# Hist1h1c Histone cluster 1 H1 family member c in Rattus norvegicus

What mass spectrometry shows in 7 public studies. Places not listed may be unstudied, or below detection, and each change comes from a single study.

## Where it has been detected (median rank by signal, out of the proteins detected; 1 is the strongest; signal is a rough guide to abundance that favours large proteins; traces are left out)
periodontal ligament  rank 25 of 600 (1 study)
skin  rank 130 of 780 (1 study)
C6 cells  rank 230 of 770 (1 study)
Sertoli cells  rank 620 of 4400 (1 study)
astrocytes  rank 370 of 780 (1 study)
thymus  rank 850 of 3800 (1 study)
liver microtissues  rank 460 of 880 (1 study)
spermatids  rank 1200 of 4200 (1 study)
spermatocytes  rank 1300 of 4300 (1 study)

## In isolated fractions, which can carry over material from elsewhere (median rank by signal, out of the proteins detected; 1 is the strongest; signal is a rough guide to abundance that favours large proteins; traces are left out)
right ventricle, mitochondria  rank 250 of 2500 (1 study)

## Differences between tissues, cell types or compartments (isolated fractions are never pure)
Rattus norvegicus | C6 glioma cells vs astrocytes | 1.6x higher (n=11)